Mevalonate 5-pyrophosphate

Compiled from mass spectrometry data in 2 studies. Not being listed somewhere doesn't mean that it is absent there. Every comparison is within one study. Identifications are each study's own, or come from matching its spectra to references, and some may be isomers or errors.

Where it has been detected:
* HK-2 cells (Homo sapiens) [1 study]
* 786-O cells (Homo sapiens) [1 study]
* 786-M1A cells (Homo sapiens) [1 study]
* 786-M2A cells (Homo sapiens) [1 study]
* intestinal epithelial cells (Mus musculus) [1 study]

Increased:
* human 786-O clear cell renal carcinoma cells cultured in Plasmax with 2.5% FBS vs human HK2 renal proximal tubule epithelial cells cultured in Plasmax with 2.5% FBS; 786-O ccRCC cells vs HK2 renal epithelial cells: 2.1-fold (n=12)

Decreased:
* intestinal epithelial cells from the proximal small intestine of adult Dars2 fl/fl mice; Dars2 knockout vs control, both Dars2 fl/fl mice given tamoxifen: 2.6-fold (n=8)